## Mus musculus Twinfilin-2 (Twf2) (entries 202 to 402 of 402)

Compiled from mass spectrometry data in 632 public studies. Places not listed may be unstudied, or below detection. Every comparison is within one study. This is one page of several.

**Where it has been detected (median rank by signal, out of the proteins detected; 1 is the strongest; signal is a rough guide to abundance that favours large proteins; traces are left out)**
* forebrain excitatory neurons | no. 1900 of 4700 (1 study)
* ventral tegmental area | no. 1600 of 3200 (1 study)
* colon (Mus musculus with Citrobacter rodentium) | no. 2000 of 4700 (1 study)
* oocytes and preimplantation embryos | no. 1500 of 2600 (1 study)
* somites | no. 2500 of 7500 (1 study)
* jejunum | no. 2200 of 5400 (3 studies, 1300 to 5900)
* olfactory bulb | no. 2100 of 5200 (2 studies, 1900 to 2400)
* aorta | no. 1900 of 4000 (4 studies, 1300 to 2500)
* hippocampal CA pyramidal cell layer | no. 1800 of 3800 (1 study)
* intestine | no. 2600 of 7600 (3 studies, 1400 to 3500)
* calvarial osteoblasts | no. 2100 of 4800 (1 study)
* mammary tumor cells | no. 1600 of 2800 (2 studies, 1400 to 1700)
* NCU10K cells | no. 1800 of 3600 (1 study)
* LM3 cells | no. 2300 of 5800 (1 study)
* proximal colon | no. 2300 of 5900 (1 study)
* kidney | no. 2400 of 6300 (14 studies, middle half 2000 to 3600)
* ovary | no. 2500 of 6900 (2 studies, 2500 to 2600)
* cortical thymic epithelial cells | no. 1700 of 2900 (1 study)
* full-grown oocytes | no. 1900 of 3800 (2 studies, 1800 to 2100)
* circle of Willis | no. 2000 of 4000 (1 study)
* pancreatic epithelial cells | no. 2300 of 5400 (1 study)
* distal colon | no. 2400 of 6000 (1 study)
* cardiac outflow tract | no. 2500 of 6200 (1 study)
* primary myoblasts | no. 2500 of 6000 (1 study)
* cecum | no. 2100 of 4200 (1 study)
* dorsal root ganglion | no. 2900 of 7900 (3 studies, 2000 to 4700)
* 2-cell embryo | no. 1500 of 2200 (1 study)
* neural progenitor cells | no. 2200 of 4600 (2 studies, 1500 to 3000)
* Y1 cells | no. 1900 of 3400 (1 study)
* small intestine | no. 2600 of 6000 (2 studies, 2100 to 3000)
* spinal cord | no. 1900 of 3300 (3 studies, 1900 to 2400)
* stomach | no. 2900 of 7700 (3 studies, 1700 to 3100)
* pancreatic cancer cells | no. 2800 of 7100 (1 study)
* tail tendon | no. 1600 of 2300 (1 study)
* B16-F10 cells | no. 2900 of 7400 (1 study)
* mini-oocytes | no. 2600 of 6000 (1 study)
* cortical neurons | no. 2500 of 5500 (7 studies, 890 to 4900)
* NIH-3T3 cells | no. 2300 of 4600 (6 studies, 1200 to 2700)
* podocytes | no. 2600 of 5500 (2 studies, 1700 to 3400)
* hippocampal neurons | no. 3000 of 7300 (2 studies, 1900 to 4100)
* AML12 cells | no. 2700 of 5800 (2 studies, 2500 to 2800)
* MIN6 cells | no. 3200 of 8300 (1 study)
* muscle stem cells | no. 2700 of 5900 (2 studies, 2300 to 3200)
* Pfa1 cells | no. 2300 of 4100 (1 study)
* pancreas | no. 3200 of 7400 (2 studies, 2500 to 3800)
* embryo | no. 2700 of 5400 (2 studies, 2100 to 3300)
* gastric epithelial cells | no. 2400 of 4400 (1 study)
* cortical astrocytes | no. 3000 of 6500 (1 study)
* late 2-cell embryo | no. 2700 of 5200 (2 studies, 2200 to 3200)
* blastocyst | no. 2500 of 4400 (3 studies, 2200 to 3800)
* forepaw | no. 2200 of 3500 (1 study)
* paw skin | no. 3200 of 6900 (2 studies, 3000 to 3300)
* intestinal epithelial cells | no. 3200 of 7300 (1 study)
* back skin | no. 2300 of 3600 (1 study)
* MEF cells | no. 2800 of 5100 (1 study)
* NSC-34 cells | no. 3100 of 6300 (1 study)
* pancreatic islets | no. 3400 of 7200 (4 studies, 2200 to 3600)
* sublingual gland | no. 2500 of 3900 (1 study)
* astrocytes | no. 3400 of 6800 (2 studies, 3200 to 3500)
* small intestine epithelium | no. 2700 of 4200 (2 studies, 2400 to 3000)
* morula | no. 2700 of 4300 (2 studies, 2000 to 3400)
* lung fibroblasts | no. 3600 of 7100 (1 study)
* large intestine | no. 3600 of 7300 (1 study)
* MH22a cells | no. 3400 of 6300 (1 study)
* late 1-cell embryo | no. 3100 of 5200 (2 studies, 2800 to 3400)
* MII oocytes | no. 3200 of 5200 (2 studies, 3100 to 3300)
* neural retina | no. 3500 of 6200 (2 studies, 3400 to 3700)
* mammary xenograft tumor (Homo sapiens with Mus musculus) | no. 4000 of 8100 (1 study)
* liver | no. 3600 of 6100 (30 studies, middle half 2300 to 4000)
* colon epithelial cells | no. 3800 of 6800 (3 studies, 1600 to 4200)
* intestinal organoids | no. 3100 of 4600 (1 study)
* neocortex | no. 3400 of 5100 (1 study)
* mIMCD3 cells | no. 3500 of 5400 (1 study)
* retina | no. 4200 of 6100 (3 studies, 4000 to 4500)
* Hepa 1-6 cells | no. 5100 of 7800 (1 study)

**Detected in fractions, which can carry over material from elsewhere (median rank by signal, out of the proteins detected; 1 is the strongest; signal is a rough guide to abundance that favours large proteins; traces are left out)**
* T-cell blasts, T-cell immunological synaptosomes | no. 140 of 3300 (1 study)
* T-cell blasts, exosomes | no. 290 of 3100 (1 study)
* gonadal white adipocytes, culture medium | no. 490 of 6900 (1 study)
* bone marrow neutrophils, neutrophil extracellular traps | no. 420 of 4600 (1 study)
* brain microvessels, microvascular fragments | no. 600 of 9100 (1 study)
* heart left ventricle, soluble fraction | no. 430 of 3800 (1 study)
* bone marrow, cytoplasm | no. 600 of 7300 (1 study)
* bone marrow neutrophils, neutrophil extracellular traps (Mus musculus with SFTS virus) | no. 510 of 4200 (1 study)
* cortical neurons, membranes | no. 370 of 2100 (1 study)
* hippocampus, cytosol | no. 710 of 7800 (1 study)
* splenic dendritic cells, plasma membrane | no. 320 of 1400 (1 study)
* induced regulatory T cells, cell surface | no. 440 of 2400 (1 study)
* heart, membranes | no. 730 of 4900 (1 study)
* cerebral cortex, cytosol | no. 960 of 8200 (1 study)
* skeletal muscle, insoluble fraction | no. 470 of 1800 (1 study)
* cerebral cortex, synaptosomes | no. 1100 of 8100 (1 study)
* brain, synaptoneurosomes | no. 780 of 4300 (1 study)
* frontal cortex, synaptosomes | no. 650 of 2800 (1 study)
* MH-S cells, extracellular vesicles | no. 880 of 4300 (1 study)
* hippocampus, synaptosomes | no. 1100 of 6600 (2 studies, 1000 to 1200)
* embryonic stem cells, cytosol | no. 840 of 3300 (1 study)
* mesothelial cells, cytosol | no. 1000 of 4200 (1 study)
* skeletal muscle, soluble fraction | no. 910 of 3100 (1 study)
* lung, nuclear extract | no. 1400 of 7400 (1 study)
* brain, membranes | no. 1200 of 4600 (1 study)
* striatum, synaptosomes | no. 1600 of 7800 (1 study)
* embryonic stem cells, chromatin | no. 1800 of 7900 (1 study)
* bone marrow, membranes | no. 1900 of 8500 (1 study)
* cerebral cortex, synaptoneurosomes | no. 2300 of 8600 (1 study)

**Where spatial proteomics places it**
* cytosol | RAW264.7 cells
* actin-binding proteins | cortical neurons

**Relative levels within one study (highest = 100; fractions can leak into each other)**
* mesangial cells 100, glomerular endothelial cells 94, podocytes 29
* brain 100, kidney 36, liver 28
* spleen 100, thymus 84, lung 64
* cultured microglia 100, microglia 99, BV-2 cells 37
* brain 100, kidney 36, liver 33
* bone marrow 100, heart 70, skeletal muscle 70, spleen 64, down to liver 10
* fractions of neural stem cells: cytosol 100, whole 60, nucleus 36
* hippocampus 100, frontal cortex 99, striatum 78, septum 78, down to cerebellum 49
* fractions of 4T1 cells: motile vesicles 100, large extracellular vesicles 76, blebbisomes 66, small extracellular vesicles 48, down to 2800 g pellet 48

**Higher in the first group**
* secreted proteins in concentrated culture supernatant of mouse 9091 pancreatic cancer cells; trametinib plus nintedanib (3 days) vs untreated: 1.8× (n=3)
* secreted proteins in concentrated culture supernatant of mouse 9091 pancreatic cancer cells; trametinib plus nintedanib (7 days) vs untreated: 1.8× (n=3)
* brain of C57BL/6J mice; 4 weeks vs 1 week of age: 1.9× (n=9)
* interscapular brown adipose tissue of mice; high-fat diet vs normal chow diet: 1.6× (n=4)
* C2C12 mouse myoblast cells; Zbed6 knockout vs wild type: 1.9×
* distal colon of mice; treated vs untreated: 1.9× (n=8)
* mouse embryonic fibroblasts and early iPSC colonies during reprogramming with Yamanaka factors; day 3 vs day 0 of reprogramming, wild-type: 2.8× (n=3)
* mouse embryonic stem cells (E14TG2a) differentiated towards epiblast-like cells; 24 h of epiblast-like cell induction vs untreated: 1.6× (n=4)
* mouse embryonic stem cells (E14TG2a) differentiated towards epiblast-like cells; 48 h of epiblast-like cell induction vs untreated: 1.7× (n=4)
* mouse E14 embryonic stem cells cultured without feeders; hypoxia (2% O2, 7 days) vs normoxia (20% O2): 1.7× (n=2)
* mouse embryonic stem cell-derived gastruloids; 48 h vs 0 h: 1.5× (n=3)
* neutrophils differentiated from mouse Hoxb8 cells for 4 days vs mouse Hoxb8 cell-derived progenitors, before differentiation; day 4 neutrophils vs day 0 progenitors, control cells: 3.7× (n=3)
* kidney of adult mice; unilateral ureteral obstruction vs sham operation: quantified only in UUO (n=5)
* kidney of mice with hepatocyte-specific Uox deletion and control mice; liver-specific Uox knockout vs control: 2× (n=6)
* liver of mice; CDAHFD vs regular chow: 1.6× (n=6)
* liver of male C57BL/6 mice; CCl4 vs olive oil control: 1.6× (n=3)
* cytoplasmic fraction of livers from 3-month-old C57BL/6 mice; hepatocyte-specific Atg7 knockout vs control: 5.9×
* lung of adult male C57BL/6 mice; LPS vs saline control: 5.9× (n=3)
* lung tissue of mice; bleomycin vs saline, in Vcan heterozygous mice: 2.6× (n=3)
* purified monocytic myeloid-derived suppressor cells differentiated ex vivo from bone marrow of C57BL/6 mice vs ex vivo differentiated bone marrow-derived myeloid cells of C57BL/6 mice cultured in B16F0-MCSF conditioned medium; monocytic MDSC vs TAM: 1.8× (n=3)
* neural stem cells differentiated in culture from mouse E14 embryonic stem cells; Mettl9 knockout vs wild type: 1.7× (n=3)
* pancreas of mice; cerulein-induced acute pancreatitis vs sham: 2.5× (n=6)
* proximal colon of mice; treated vs untreated: 1.7× (n=8)
* right ventricle of mice; Pkp2 conditional knockout vs control: 1.4× (n=5)
* back skin of adult mice; imiquimod with vehicle gel vs vehicle gel only: 1.7× (n=6)
* spleen of C57BL/6J mice; 4 weeks vs 1 week of age: 1.9× (n=10)
* superior mesenteric artery of 14-week-old mice; smooth muscle-specific LRP1 knockout vs wild type: 2.1× (n=4)
* testis of six-week-old male C57 mice; NHWD870 (4 mg/kg, 3 weeks) vs untreated: 1.3× (n=3)

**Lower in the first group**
* conditioned medium of lethally irradiated mouse 3T3-J2 fibroblast feeder cells; low-quality vs standard-quality feeder layer, medium at 16 h: 2× (n=3)
* primary B cells from mouse lymph nodes, activated in culture; LPS + IL-4 stimulation vs naive: 1.8× (n=3)
* primary B cells from mouse lymph nodes; activated vs naive: 1.8× (n=3)
* CD19+ B cells sorted from lymph nodes of adult C57BL/6 mice; LPS and IL-4 (24 h) vs naive: 1.8× (n=3)
* splenic CD23+ B cells from mice, purified and stimulated in vitro; TLR9 ligand added vs none, in wild-type B cells stimulated with anti-IgM and anti-CD40: 1.4× (n=4)
* splenic CD23+ B cells from mice, purified and stimulated in vitro; TLR9 ligand added vs none, in Rock1 knockout B cells stimulated with anti-IgM and anti-CD40: 1.4× (n=4)
* B cells purified from lymph nodes of adult C57BL/6 mice; anti-CD40 + IL-4 (40 h) vs naive: 2.6× (n=3)
* B cells purified from lymph nodes of adult C57BL/6 mice; anti-IgM (40 h) vs naive: 1.6× (n=3)
* B cells purified from lymph nodes of adult C57BL/6 mice; anti-IgM + anti-CD40 (40 h) vs naive: 1.9× (n=3)
* B cells purified from lymph nodes of adult C57BL/6 mice; anti-IgM + anti-CD40 + IL-4 (40 h) vs naive: 2.6× (n=3)
* B cells purified from lymph nodes of adult C57BL/6 mice; anti-IgM + IL-4 (40 h) vs naive: 2.6× (n=3)
* conditioned medium (secretome) of cultured wild-type mouse bone marrow-derived macrophages; M1 polarisation vs M0, wild-type macrophages: 1.8× (n=4)
* primary CD4+ T cells from mice transduced with an empty vector; CD3/CD28 activation for 24 h vs non-stimulated, empty vector: 2× (n=4)
* primary CD4+ T cells from mice transduced with an empty vector; CD3/CD28 activation for 48 h vs non-stimulated, empty vector: 2.6× (n=4)
* CD8+ T cells from wild-type mice; CD3/CD28 stimulation for 48 h vs not stimulated, Foxk1 knockout: 2.8× (n=4)
* mouse embryonic fibroblasts and early iPSC colonies during reprogramming with Yamanaka factors; CYLD-deficient vs wild-type, day 3 of reprogramming: 2.1× (n=3)
* mouse embryonic fibroblasts and early iPSC colonies during reprogramming with Yamanaka factors; CYLD-deficient vs wild-type, day 4 of reprogramming: 2.7× (n=3)
* 46C mouse embryonic stem cells; 2i + LIF medium vs serum + LIF medium: 1.6× (n=2)
* mouse embryonic stem cell-derived gastruloids; 96 h vs 0 h: 1.6× (n=3)
* mouse embryonic stem cell-derived gastruloids; 120 h vs 0 h: 1.8× (n=3)
* mouse embryonic stem cell-derived gastruloids; 72 h vs 0 h: 1.8× (n=3)
* mini-gut organoids grown from mouse Lgr5+ intestinal stem cells in Matrigel; differentiated enterocyte-like state (Wnt inhibition with IWP-2) vs crypt-like state (Wnt stimulation with CHIR99021): 1.7× (n=3)
* mini-gut organoids grown in Matrigel from mouse Lgr5+ intestinal stem cells; differentiated (Wnt inhibition, IWP-2) vs crypt-like (Wnt stimulation, CHIR99021): 1.8× (n=3)
* cultured primary mouse mast cells; IL-4 and IL-33 vs untreated: 1.8× (n=4)
* mouse embryonic fibroblast (MEF) cells; osmotic stress (sucrose 450 mosm/L, 24 h) vs control medium, both Bpgm knockdown: 1.6× (n=5)
* naive CD4+ T cells purified from spleens of mice; 24 h activation with anti-CD3/CD28 vs resting, young mice: 2.1× (n=3)
* mouse NIH-3T3 fibroblasts; valinomycin with oleic acid vs valinomycin alone: 4.9× (n=3)
* tibialis anterior skeletal muscle of adult mice; p300/CBP double knockout (day 5) vs wild type: 1.3× (n=3)
* flow-sorted splenic CD4+ T cells from Plasmodium chabaudi-infected mice at day 6 of infection; activated (CD11a-positive) vs control (CD11a-negative) CD4+ T cells, in P2rx7 knockout mice: 1.6× (n=3)
* subcutaneous white adipose tissue of male C57BL/6J mice; cold (5 °C) vs thermoneutral (30 °C), 3 weeks: 1.7× (n=5)

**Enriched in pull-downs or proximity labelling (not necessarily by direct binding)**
* anti-PKA phospho-substrate (RRXS/T) pull-downs from wild-type mouse brain; PKA phospho-substrate antibody pull-down vs IgG control: quantified only in PKA substrate IP (n=4)

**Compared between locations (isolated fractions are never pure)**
* extracellular vesicles from mouse 4T1 breast cancer cells; MoVes vs small EVs: 2.4× higher (n=3)
* Mus musculus; brain capillary fraction vs whole brain lysate: 2.6× lower (n=4)
* Mus musculus; cerebellum vs frontal cortex: 1.8× lower (n=8)
* Mus musculus; GFP-positive interneurons vs GFP-negative cells, both from sham mice: 5.6× lower (n=6)
* Mus musculus; GFP-positive interneurons vs GFP-negative cells, both sham: 6.9× lower (n=6)
* FACS-sorted cells from mouse embryonic stem cell-derived gastruloids; BFP-positive vs reporter-negative cells: 2.6× higher (n=3)
* Mus musculus; kidney vs brain: 2.8× lower (n=2)
* Mus musculus nuclear extract; kidney vs liver, ZT10: 2.8× higher (n=3)
* heart tissue of mice; left atrium vs left ventricle: 1.7× lower (n=3)
* Mus musculus; Lgr5-high cells vs Lgr5-low cells: 2.7× higher (n=12)
* Mus musculus; liver vs brain: 3.6× lower (n=2)
* Mus musculus; liver vs brain: 3.1× lower (n=2)
* Mus musculus; lung vs kidney: quantified only in lung (n=3)
* Mus musculus nuclear extract; lung vs liver, ZT7: 22× higher (n=3)
* Mus musculus nuclear extract; lung vs liver, ZT10: 11× higher (n=3)
* mouse neural stem cells; nucleus vs whole cell input: 1.7× lower (n=4)
* mouse neural stem cells; nucleus vs cytosol: 2.8× lower (n=4)
* Mus musculus; podocytes vs endothelial cells: 3.3× lower (n=5)
* Mus musculus; preCFU-E vs preMegE, both wild type: 2.5× lower (n=3)
* heart tissue of mice; right atrium vs right ventricle: 1.6× lower (n=3)
* Mus musculus T-cell blasts; TIS vs parental cell lysate: 6.8× higher (n=3)
* Mus musculus T-cell blasts; exosomes vs parental cell lysate: 3.4× higher (n=3)
* Mus musculus T-cell blasts; TIS vs parental cell lysate: 7.9× higher (n=3)
* Mus musculus T-cell blasts; exosomes vs parental cell lysate: 2.4× higher (n=3)

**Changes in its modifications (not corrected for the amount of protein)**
* S167 phosphorylation (Q9Z0P5): hippocampus of adult male C57BL/6N mice; pilocarpine-induced status epilepticus vs mock treatment, both 4 h after, diazepam given to both: 1.5× lower (n=4)
* S349 phosphorylation (Q9Z0P5): hearts of 15-week-old male FVB mice; ErbB2 knock-in with ERRα knockout vs wild type: 2.9× higher (n=5)